== SLC16A6 Monocarboxylate transporter 7, Homo sapiens [O15403] ==

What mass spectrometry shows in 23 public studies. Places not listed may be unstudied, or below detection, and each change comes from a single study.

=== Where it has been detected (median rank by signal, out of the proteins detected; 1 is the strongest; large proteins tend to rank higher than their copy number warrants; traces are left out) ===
- SK-MEL-239 cells  no. 760 of 4700 (1 study)
- K029A cells  no. 1000 of 6600 (1 study)
- OMM2.3 cells  no. 1500 of 3300 (1 study)
- MelJuSo cells  no. 2300 of 6700 (1 study)
- SK-MEL-28 cells  no. 2400 of 7000 (2 studies, 2100 to 2800)
- A549-ACE2 cells (Homo sapiens with Severe acute respiratory syndrome-related coronavirus)  no. 2400 of 5700 (1 study)
- LM2 cells  no. 3100 of 7400 (1 study)
- ovarian clear cell carcinoma cells  no. 3000 of 6100 (1 study)
- A549-ACE2 cells  no. 2900 of 5700 (1 study)
- A549-ACE2 cells (Homo sapiens with Severe acute respiratory syndrome coronavirus 2)  no. 3300 of 5700 (1 study)
- LM3 cells  no. 3500 of 5300 (1 study)
- OCI-Ly1 cells  no. 4300 of 7900 (1 study)
- NCI-H2030 cells  no. 4700 of 7900 (1 study)
- MEL202 R625G-DEG cells  no. 4800 of 7900 (1 study)

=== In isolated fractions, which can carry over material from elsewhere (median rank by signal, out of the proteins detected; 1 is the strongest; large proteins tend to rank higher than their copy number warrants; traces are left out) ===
- A549 cells, early endosomes (Homo sapiens with Influenza A virus)  no. 720 of 7400 (1 study)
- A549 cells, late endosomes (Homo sapiens with Influenza A virus)  no. 950 of 7200 (1 study)
- OMM2.5 cells, extracellular vesicles  no. 460 of 1600 (1 study)

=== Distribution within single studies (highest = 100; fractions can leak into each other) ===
- thyroid cancer cells 100, autonomic ganglia cancer cell lines 28, prostate cancer cell lines 23
- MDA-MB-453 cells 100, BT-549 cells 40, SUM185PE cells 35, HCC1599 cells 23, down to HCC1937 cells 19

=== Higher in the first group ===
- replicative senescent vs proliferative [NP-40-soluble fraction of human IMR90 lung fibroblasts]: quantified only in Senescent (n=4)
- replicative senescent vs proliferative, both ATP-supplemented [NP-40-soluble fraction of human IMR90 lung fibroblasts]: quantified only in Senescent ATP (n=4)
- pitavastatin (24 h) vs DMSO, in BRAF-inhibitor resistant cells [human K029A melanoma cells]: 1.5x (n=3)
- 10 nM R1881 vs ethanol vehicle [human LNCaP cells grown in charcoal-stripped serum medium]: quantified only in R1881 (n=3)
- co-culture with MDA-MB-231 cells (24 h, Transwell) vs culture alone [human MCF7 breast cancer cells]: 1.4x (n=3)
- JPH203 plus MK-2206 vs JPH203 alone [human MIA PaCa-2 pancreatic cancer cells]: 2.5x (n=3)
- IFN-γ (48 h) vs no IFN-γ, both with negative control siRNA [human NCI-H1944 lung adenocarcinoma cells]: 1.3x (n=3)
- IFN-γ (48 h) vs no IFN-γ, both with PTP4A1 siRNA [human NCI-H1944 lung adenocarcinoma cells]: 1.4x (n=3)
- doxycycline-induced CDS2 knockout vs DMSO vehicle [human OMM2.5 uveal melanoma cells expressing Cas9 with a doxycycline-inducible CDS2 sgRNA]: 2x (n=3)

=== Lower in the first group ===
- chronic BRAF-inhibitor resistant vs parental, both DMSO-treated [human K029A melanoma cells]: 29x (n=3)